**Integrin subunit alpha 11 (Itga11), Rattus norvegicus**

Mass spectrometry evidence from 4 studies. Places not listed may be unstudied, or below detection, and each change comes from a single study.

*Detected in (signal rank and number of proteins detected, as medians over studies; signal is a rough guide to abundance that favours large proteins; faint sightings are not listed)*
bone marrow mesenchymal stromal cells  #420 of 7300 (1 study)

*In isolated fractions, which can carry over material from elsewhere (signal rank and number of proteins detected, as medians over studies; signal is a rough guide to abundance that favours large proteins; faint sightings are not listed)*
L6 myoblasts, membranes  #260 of 6200 (1 study)

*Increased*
neonatal rat ventricular myocytes in culture | Tbx18 transduction vs GFP transduction | 2.3x (n=5)

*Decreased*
membrane-enriched fraction of rat L6 myoblast cell line differentiated into myotubes | 1 day of differentiation vs undifferentiated myoblasts | 1.6x (n=3)
membrane-enriched fraction of rat L6 myoblast cell line differentiated into myotubes | 3 days of differentiation vs undifferentiated myoblasts | 2.5x (n=3)
membrane-enriched fraction of rat L6 myoblast cell line differentiated into myotubes | 7-day myotubes vs undifferentiated myoblasts | 3.8x (n=3)
primary cells from DMBA-induced mammary tumours of female Wistar rats, expanded in culture | 3D spheroid culture vs 2D monolayer culture | 4.8x (n=5)